Title: WD repeat-containing protein (PF3D7_0216500), Plasmodium falciparum

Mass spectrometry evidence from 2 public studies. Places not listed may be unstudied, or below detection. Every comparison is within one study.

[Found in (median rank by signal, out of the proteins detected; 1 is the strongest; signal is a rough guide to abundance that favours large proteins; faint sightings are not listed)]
  gametocytes [#1100 of 4300 (1 study)]

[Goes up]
  GID1 knockout vs wild type, in Plasmodium falciparum parasites in cultured human red blood cells, whole cell lysate: 1.8-fold (n=5)
  GID2 knockout vs wild type, in Plasmodium falciparum parasites in cultured human red blood cells, whole cell lysate: 1.9-fold (n=5)

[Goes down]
  GD1 knockout vs wild type, day 3, in Plasmodium falciparum gametocytes in cultured human red blood cells: 2.3-fold (n=5)

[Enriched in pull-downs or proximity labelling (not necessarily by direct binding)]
  SPM3-BirA*-GFP pull-down vs parental control pull-down, in streptavidin pull-downs from Plasmodium falciparum 3D7-iGP stage III gametocytes grown in human erythrocytes: 2-fold (n=3)